**At4g32390, Probable sugar phosphate/phosphate translocator At4g32390, Arabidopsis thaliana [Q9SUV2]**

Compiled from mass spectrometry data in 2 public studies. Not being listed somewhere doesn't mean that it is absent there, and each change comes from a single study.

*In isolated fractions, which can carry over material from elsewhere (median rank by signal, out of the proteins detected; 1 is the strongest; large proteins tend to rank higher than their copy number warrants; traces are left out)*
• seed, polysomes  #1200 of 5300 (1 study)

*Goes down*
• imbibed (48 h) vs freshly harvested seeds, polysomal fraction — seeds of Arabidopsis thaliana accession Col-0 — 30x (n=3)

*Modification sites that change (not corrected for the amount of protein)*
• K320 ubiquitination (K-ε-GG) (Q9SUV2): dexamethasone (10 µM, 6 h, VND7 induction) vs mock, in VND7-VP16-GR line — 10-day-old Arabidopsis thaliana seedlings — quantified only in VND7 DEX (n=4)
• K321 ubiquitination (K-ε-GG) (Q9SUV2): dexamethasone (10 µM, 6 h, VND7 induction) vs mock, in VND7-VP16-GR line — 10-day-old Arabidopsis thaliana seedlings — 11x higher (n=4)
• K332 ubiquitination (K-ε-GG) (Q9SUV2): dexamethasone (10 µM, 6 h, VND7 induction) vs mock, in VND7-VP16-GR line — 10-day-old Arabidopsis thaliana seedlings — 13x higher (n=4)